18 kDa Sin3-associated polypeptide (SAP18) in Gallus gallus

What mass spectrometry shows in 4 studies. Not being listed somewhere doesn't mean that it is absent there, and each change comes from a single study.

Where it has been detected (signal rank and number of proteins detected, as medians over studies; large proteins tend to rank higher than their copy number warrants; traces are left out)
chondrogenic micromass culture  no. 690 of 5900 (1 study)
bursa of Fabricius (Gallus gallus with Reticuloendotheliosis virus)  no. 820 of 5600 (1 study)
midbrain  no. 1600 of 5800 (1 study)

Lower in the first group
chondrogenic micromass cultures from chicken embryonic limb bud chondroprogenitor cells | day 15 vs day 1 of chondrogenic culture | 1.7-fold (n=3)

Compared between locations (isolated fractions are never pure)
Gallus gallus embryo cells | migrasomes (collagen) vs cell body | 3.1-fold lower (n=3)
Gallus gallus embryo cells | migrasomes (trypsin) vs cell body | 2.6-fold lower (n=2)